# PA14_58515 Putative allophanate hydrolase subunit 2 in Pseudomonas aeruginosa

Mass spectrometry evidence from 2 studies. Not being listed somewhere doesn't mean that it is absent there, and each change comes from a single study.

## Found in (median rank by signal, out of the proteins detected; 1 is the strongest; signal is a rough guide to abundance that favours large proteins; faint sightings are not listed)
  cultured cells [no. 2600 of 4400 (1 study)]

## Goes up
  Pseudomonas aeruginosa PA14 liquid cultures; 3 h vs 1 h of growth: 2.8-fold (n=4)
  Pseudomonas aeruginosa PA14 liquid cultures; 6 h vs 1 h of growth: 5-fold (n=4)
  Pseudomonas aeruginosa PA14 liquid cultures; 10 h vs 1 h of growth: 6.2-fold (n=4)

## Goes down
  Pseudomonas aeruginosa UCBPP-PA14 cells in MOPS minimal medium; nutrient-replete growth vs 48 h nitrogen starvation: 2.1-fold (n=4)